Title: AP1G1 – AP-1 complex subunit gamma-1, Homo sapiens (entries 1 to 244 of 977)

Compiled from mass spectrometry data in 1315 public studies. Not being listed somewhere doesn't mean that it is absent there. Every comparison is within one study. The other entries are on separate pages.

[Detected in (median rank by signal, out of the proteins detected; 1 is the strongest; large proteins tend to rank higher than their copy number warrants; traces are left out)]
THP-1 macrophages (Homo sapiens with Vaccinia virus) — no. 190 of 7200 (1 study)
MCF7 and T47D cells — no. 300 of 7400 (1 study)
MRC-5 cells (Homo sapiens with Simian adenovirus Y25 with Severe acute respiratory syndrome coronavirus 2) — no. 400 of 5900 (1 study)
iPSC-derived neuronal cells — no. 500 of 7600 (1 study)
SNU-C5 cells (Homo sapiens with Escherichia coli) — no. 570 of 9100 (1 study)
fibroblasts (Homo sapiens with human cytomegalovirus) — no. 490 of 6600 (1 study)
osteoblasts — no. 510 of 7100 (1 study)
retinal pigment epithelium — no. 530 of 7100 (1 study)
SNU-C5 cells — no. 610 of 8000 (1 study)
low-grade serous ovarian cancer cells — no. 400 of 3400 (1 study)
fibroblasts (Homo sapiens with Human betaherpesvirus 5) — no. 580 of 6900 (1 study)
HFFF2 cells (Homo sapiens with Human betaherpesvirus 5) — no. 600 of 6800 (1 study)
cervical squamous cell carcinoma cells — no. 580 of 6300 (1 study)
A549-hACE2 cells — no. 610 of 6700 (1 study)
cultured cancer cells — no. 680 of 8300 (1 study)
A549-hACE2 cells (Homo sapiens with Severe acute respiratory syndrome coronavirus 2) — no. 610 of 6700 (1 study)
oocytes — no. 330 of 1900 (1 study)
organotypic epidermis — no. 620 of 6700 (1 study)
LM2 cells — no. 660 of 7400 (1 study)
NCI-H1568 cells — no. 650 of 7200 (1 study)
A549 cells (Homo sapiens with Human adenovirus C serotype 5) — no. 580 of 5600 (1 study)
iPSC-derived retinal pigment epithelium — no. 710 of 7600 (1 study)
MDA-MB-231-LM2 cells — no. 620 of 5600 (1 study)
metastatic tumor — no. 380 of 2100 (1 study)
blood platelets — no. 370 of 1900 (3 studies, 250 to 530)
NCI-H660 cells — no. 820 of 9500 (1 study)
MNT-1 cells — no. 640 of 5800 (2 studies, 420 to 860)
KBM-7 cells — no. 750 of 7500 (1 study)
perirhinal cortex — no. 610 of 4900 (1 study)
placenta barrier model — no. 730 of 7000 (1 study)
CHME3 cells — no. 540 of 3800 (1 study)
BT-20 cells — no. 680 of 6000 (2 studies, 530 to 840)
OKF6/TERT1 cells — no. 570 of 4100 (1 study)
mesangial cells — no. 730 of 6800 (1 study)
NCI-H2030 cells — no. 670 of 5600 (2 studies, 520 to 810)
OECM-1 cells — no. 730 of 6700 (1 study)
IMR-90 cells — no. 770 of 7500 (1 study)
AGS cells — no. 650 of 5300 (3 studies, 610 to 920)
colon goblet cells — no. 740 of 6800 (1 study)
Calu-3 cells (Homo sapiens with Severe acute respiratory syndrome coronavirus 2) — no. 780 of 7400 (4 studies, 380 to 940)
entorhinal cortex — no. 640 of 4800 (1 study)
NB1 cells — no. 860 of 8300 (2 studies, 410 to 1300)
pancreatic tumor — no. 830 of 7600 (3 studies, 710 to 1300)
pancreatic neuroendocrine neoplasm — no. 790 of 7000 (1 study)
kidney tubular epithelial cells — no. 910 of 9200 (1 study)
HFFF-TERT fibroblasts — no. 790 of 6900 (2 studies, 660 to 920)
giant cell tumor of bone cells — no. 800 of 7000 (1 study)
RT-112 cells — no. 490 of 2600 (1 study)
liver sinusoidal endothelial cells — no. 800 of 6800 (1 study)
HFFF-TERT fibroblasts (Homo sapiens with Vaccinia virus) — no. 810 of 6900 (2 studies, 700 to 920)
intestinal epithelial cell monolayers — no. 720 of 5500 (1 study)
GSC456 glioblastoma stem cells — no. 830 of 7000 (1 study)
BT-474 cells — no. 760 of 5800 (4 studies, 180 to 1100)
SCaBER cells — no. 730 of 5400 (1 study)
lymphoma cell lines — no. 960 of 9100 (1 study)
NALM-6 cells — no. 900 of 8100 (1 study)
hTERT RPE-1 cells — no. 850 of 7100 (3 studies, 830 to 1200)
A-498 cells — no. 740 of 5300 (2 studies, 510 to 970)
proximal tubular epithelial cells — no. 810 of 6400 (1 study)
Ewing sarcoma cells — no. 870 of 7300 (1 study)
pancreatic stroma — no. 460 of 2000 (1 study)
TT cells — no. 930 of 8100 (1 study)
OCI-Ly1 cells — no. 920 of 7900 (1 study)
cortical plate — no. 530 of 2600 (1 study)
mammary epithelial and breast cancer cell lines — no. 680 of 4300 (1 study)
glioma stem cells — no. 880 of 7000 (3 studies, 830 to 1400)
BLM cells — no. 920 of 7700 (1 study)
induced neurons — no. 810 of 5900 (5 studies, 570 to 1700)
HFFF-TERT fibroblasts (Homo sapiens with Human betaherpesvirus 5) — no. 890 of 7000 (2 studies, 630 to 1100)
Calu-3 cells — no. 910 of 7400 (2 studies, 880 to 940)
MEL202 R625G-DEG cells — no. 940 of 7900 (1 study)
pancreas — no. 720 of 4500 (5 studies, 650 to 890)
pancreatic stellate cells — no. 690 of 4200 (1 study)
liver spheroids — no. 820 of 5900 (1 study)
skin organoid epidermis — no. 900 of 7100 (1 study)
H1792 cells — no. 580 of 2900 (1 study)
A549 cells (Homo sapiens with Simian adenovirus Y25 with Severe acute respiratory syndrome coronavirus 2) — no. 860 of 6400 (1 study)
iPSC-derived neural cells — no. 980 of 8300 (1 study)
Huh7 cells (Homo sapiens with MERS coronavirus) — no. 890 of 6900 (1 study)
thrombus — no. 380 of 1200 (1 study)
Merkel cell carcinoma xenograft tumor (Homo sapiens with Mus musculus) — no. 1100 of 11000 (1 study)
SK-MEL-147 cells — no. 970 of 8000 (1 study)
Huh7 cells (Homo sapiens with SARS coronavirus) — no. 870 of 6500 (1 study)
iPSC-derived astrocytes (Homo sapiens with JC polyomavirus) — no. 950 of 7600 (1 study)
MCF7 cells — no. 710 of 4200 (36 studies, middle half 610 to 1000)
HFFF2 cells — no. 890 of 6700 (1 study)
endothelial cells — no. 720 of 4300 (1 study)
dermal microvascular endothelial cells — no. 900 of 6700 (2 studies, 890 to 910)
cancer-associated fibroblasts — no. 900 of 6700 (2 studies, 740 to 1100)
osteosarcoma cells — no. 940 of 7100 (1 study)
temporal cortex — no. 770 of 4800 (2 studies, 610 to 940)
C-28/I2 cells — no. 690 of 3800 (1 study)
hippocampal graft (Homo sapiens with Mus musculus) — no. 980 of 7600 (1 study)
kidney cortex — no. 760 of 4600 (2 studies, 640 to 880)
SiHa cells (Homo sapiens with Human papillomavirus type 16) — no. 700 of 3900 (1 study)
A549 cells (Homo sapiens with Influenza B virus) — no. 820 of 5300 (1 study)
LS180 cells — no. 1200 of 11000 (1 study)
Caco-2 cells (Homo sapiens with Severe acute respiratory syndrome coronavirus 2) — no. 800 of 5100 (4 studies, 510 to 1900)
143B cells — no. 760 of 4500 (1 study)
dentate gyrus — no. 790 of 4900 (1 study)
A673 cells — no. 880 of 5900 (2 studies, 850 to 900)
cerebral thrombus — no. 260 of 530 (1 study)
H441 cells — no. 1000 of 7600 (3 studies, 690 to 1400)
LNCaP AI cells — no. 940 of 6700 (1 study)
differentiated neural progenitor cells — no. 890 of 5900 (1 study)
U2OS cells — no. 810 of 5000 (19 studies, middle half 750 to 1000)
293T cells (Homo sapiens with Severe acute respiratory syndrome coronavirus 2) — no. 1000 of 7600 (1 study)
iPSC-derived microglia — no. 930 of 6500 (3 studies, 580 to 1100)
enteroids — no. 920 of 6300 (1 study)
trophectoderm-like cells — no. 1100 of 8600 (1 study)
MUTZ-3 cells — no. 760 of 4200 (1 study)
premotor cortex — no. 720 of 3700 (1 study)
LS1034 cells — no. 1000 of 7900 (1 study)
Tig120 fibroblasts — no. 700 of 3500 (1 study)
iPSC-derived myoblasts — no. 900 of 5700 (1 study)
A549 cells (Homo sapiens with Influenza A virus) — no. 1000 of 7100 (4 studies, 780 to 1400)
pancreatic islets — no. 830 of 4700 (3 studies, 470 to 940)
BJ-5ta cells — no. 970 of 6400 (1 study)
cortical organoids — no. 850 of 4900 (4 studies, 430 to 1600)
HPNE cells — no. 860 of 4900 (1 study)
H1299 cells — no. 1000 of 7300 (3 studies, 780 to 1000)
germinal vesicle oocytes — no. 950 of 6000 (1 study)
KM12SM cells — no. 1000 of 6700 (1 study)
blood neutrophils — no. 720 of 3500 (10 studies, middle half 460 to 1200)
T47D cells — no. 800 of 4300 (8 studies, middle half 450 to 1100)
skin-derived mast cells — no. 790 of 4100 (1 study)
DU145 cells — no. 980 of 6200 (2 studies, 710 to 1200)
neutrophils — no. 680 of 3100 (4 studies, 480 to 1400)
Caco-2 cells — no. 860 of 4900 (6 studies, 530 to 1400)
Mast97 cells — no. 1200 of 8700 (1 study)
PNT1A cells — no. 910 of 5300 (1 study)
iPSC-derived neurons — no. 1000 of 6800 (6 studies, 830 to 1700)
D283 Med cells — no. 1200 of 9600 (1 study)
pleura — no. 940 of 5500 (1 study)
exocrine pancreas — no. 960 of 5800 (2 studies, 870 to 1000)
SW1710 cells — no. 640 of 2500 (1 study)
bone marrow plasma cells — no. 980 of 5900 (1 study)
MAST109 cells — no. 1200 of 8700 (1 study)
macrophages — no. 770 of 3600 (2 studies, 730 to 810)
kidney tubulointerstitium — no. 1100 of 6800 (1 study)
U1 cells (Homo sapiens with Human immunodeficiency virus 1) — no. 1000 of 6400 (1 study)
UPMD2 cells — no. 720 of 3200 (1 study)
pericytes — no. 1000 of 6500 (1 study)
pancreatic duct-like organoids — no. 930 of 5200 (2 studies, 890 to 970)
293T cells — no. 950 of 5400 (2 studies, 870 to 1000)
platelets — no. 720 of 3100 (7 studies, 450 to 1800)
peripheral blood mononuclear cells — no. 1000 of 6100 (4 studies, 710 to 1800)
MIA PaCa-2 cells — no. 930 of 5100 (13 studies, middle half 890 to 1200)
esophagus — no. 760 of 3400 (5 studies, 700 to 2100)
JeKo-1 cells — no. 980 of 5500 (1 study)
1BR3-hTERT cells — no. 1100 of 7400 (1 study)
GAMG cells — no. 1100 of 7000 (2 studies, 1000 to 1200)
MCF7-TR cells — no. 740 of 3100 (1 study)
AC16 cells — no. 1100 of 6500 (2 studies, 850 to 1300)
TIG-3 cells — no. 1100 of 6700 (1 study)
N/TERT-1 keratinocytes — no. 1100 of 6900 (1 study)
cerebral organoids — no. 1000 of 6100 (7 studies, 910 to 3100)
sperm — no. 900 of 4500 (6 studies, 540 to 1400)
2-cell embryo — no. 1000 of 6100 (1 study)
low-density neutrophils — no. 760 of 3200 (1 study)
HFF-1 cells (Homo sapiens with Human betaherpesvirus 5) — no. 950 of 5100 (1 study)
iPSC-derived cortical neurons — no. 990 of 5500 (2 studies, 460 to 1500)
NCI-H1975 cells — no. 1000 of 5500 (2 studies, 950 to 1100)
MDA-MB-468 cells — no. 1000 of 5600 (5 studies, 600 to 1500)
synovial membrane — no. 1100 of 7000 (1 study)
MKL-1 cells (Homo sapiens with Merkel cell polyomavirus) — no. 850 of 3900 (1 study)
WaGa cells (Homo sapiens with Merkel cell polyomavirus) — no. 880 of 4200 (1 study)
cerebral cortex — no. 1000 of 5500 (5 studies, 780 to 1600)
SW1463 cells — no. 1300 of 8600 (1 study)
THP-1 macrophages — no. 950 of 4800 (8 studies, middle half 630 to 1200)
limbal epithelial stem cells — no. 880 of 4100 (1 study)
fibroblasts (Homo sapiens with Murine respirovirus) — no. 1200 of 7300 (1 study)
DAOY cells — no. 1100 of 5900 (2 studies, 760 to 1400)
bone marrow mesenchymal stem cells — no. 1000 of 5500 (2 studies, 620 to 1400)
bone marrow stromal cells — no. 730 of 2800 (2 studies, 670 to 800)
skin fibroblasts — no. 890 of 4100 (9 studies, middle half 840 to 1700)
EA.hy926 cells — no. 1200 of 7900 (2 studies, 970 to 1500)
telencephalic organoids — no. 1100 of 5900 (1 study)
SW620 cells — no. 990 of 5000 (6 studies, 770 to 1200)
lymphoblastoid cells — no. 840 of 3600 (2 studies, 770 to 910)
PC-3 cells — no. 1100 of 5800 (10 studies, middle half 760 to 1400)
glioblastoma cells — no. 1200 of 6800 (4 studies, 550 to 2000)
MV4-11 cells — no. 1100 of 6300 (6 studies, 1000 to 1800)
T24 cells — no. 1100 of 6400 (2 studies, 1100 to 1200)
A549 cells — no. 1100 of 6200 (29 studies, middle half 910 to 1300)
U-87 MG cells — no. 1000 of 5200 (4 studies, 350 to 1300)
THP-1 cells (Homo sapiens with Semliki Forest virus) — no. 1000 of 4900 (1 study)
A2780 cells — no. 1200 of 7300 (3 studies, 1100 to 1400)
induced pluripotent stem cells — no. 1200 of 7300 (18 studies, middle half 890 to 1700)
KM12C cells — no. 1200 of 6800 (1 study)
pluripotent stem cells — no. 1100 of 5600 (1 study)
embryonic stem cells — no. 1200 of 7200 (5 studies, 800 to 2100)
SKM-1 cells — no. 1100 of 6000 (1 study)
Ishikawa cells — no. 1100 of 5400 (2 studies, 760 to 1400)
UM-UC-3 cells — no. 930 of 4100 (2 studies, 570 to 1300)
ovarian carcinoma — no. 960 of 4400 (1 study)
ARPE-19 cells — no. 1200 of 6600 (2 studies, 1000 to 1300)
gastric cancer cell lines — no. 1300 of 7500 (1 study)
OE33 cells — no. 980 of 4600 (2 studies, 600 to 1400)
pancreatic β-like cell spheroids — no. 710 of 2400 (1 study)
A375 cells — no. 1100 of 5800 (13 studies, middle half 950 to 1400)
WM239A cells — no. 1200 of 7200 (1 study)
fibroblasts — no. 1100 of 5700 (6 studies, 830 to 1300)
craniopharyngioma — no. 880 of 3600 (1 study)
HaCaT cells — no. 1100 of 5800 (5 studies, 1000 to 1900)
neural stem cells — no. 1400 of 8400 (2 studies, 930 to 1800)
pelvis — no. 1100 of 5400 (1 study)
SW1990 cells — no. 1200 of 7000 (1 study)
MRC-5 cells — no. 1000 of 4700 (2 studies, 380 to 1600)
prostate cancer organoids — no. 1200 of 7100 (1 study)
T-REx-293 cells — no. 1200 of 7100 (2 studies, 960 to 1500)
intestinal organoid monolayers (Homo sapiens with microbial community) — no. 1200 of 6300 (1 study)
NT2-D1 cells — no. 1000 of 4800 (1 study)
gastric tumor tissue — no. 570 of 1500 (1 study)
Panc 10.05 cells — no. 1100 of 5500 (1 study)
iPS cells — no. 920 of 3800 (4 studies, 770 to 1300)
peripheral blood leukemia cells — no. 1100 of 5600 (3 studies, 1100 to 1200)
midbrain organoids — no. 990 of 4400 (2 studies, 750 to 1200)
dental pulp stem cells — no. 990 of 4400 (1 study)
melanoma — no. 1300 of 7300 (3 studies, 350 to 2200)
MDA-MB-415 cells — no. 950 of 4000 (1 study)
HAP1 cells — no. 1300 of 7000 (12 studies, middle half 990 to 1400)
endometrial organoids — no. 490 of 1100 (1 study)
chronic lymphocytic leukemia cells — no. 940 of 3800 (3 studies, 660 to 1000)
peripheral blood AML blasts — no. 1100 of 5500 (1 study)
transplanted colon organoids — no. 1000 of 4700 (1 study)
ovarian clear cell carcinoma cells — no. 1200 of 6100 (1 study)
RD cells — no. 1300 of 7700 (2 studies, 1100 to 1600)
22Rv1 cells — no. 1100 of 5200 (7 studies, 440 to 2200)
adipose tissue mast cells — no. 840 of 3000 (1 study)
hepatic stellate cells — no. 1200 of 6400 (1 study)
exocrine pancreas parenchyma — no. 770 of 2500 (1 study)
CD4+CCR6+ T cells — no. 1100 of 5000 (1 study)
MelJuSo cells — no. 1100 of 5000 (2 studies, 950 to 1300)
SET-2 cells — no. 1200 of 5900 (1 study)
MO3.13 cells — no. 760 of 2400 (2 studies, 740 to 780)
induced hepatocytes — no. 1200 of 5900 (1 study)
colorectal cancer organoids — no. 1200 of 6300 (2 studies, 500 to 2000)
internal thoracic artery endothelial cells — no. 860 of 3000 (1 study)
kidney — no. 930 of 3600 (6 studies, 740 to 1700)
DKFZ-BT40 cells — no. 1200 of 5600 (1 study)
Ewing sarcoma xenograft tumors (Homo sapiens with Mus musculus) — no. 1200 of 5600 (1 study)
synovial fibroblasts — no. 1200 of 6000 (1 study)
HaCaT cells (Homo sapiens with Human alphaherpesvirus 1) — no. 1200 of 5800 (1 study)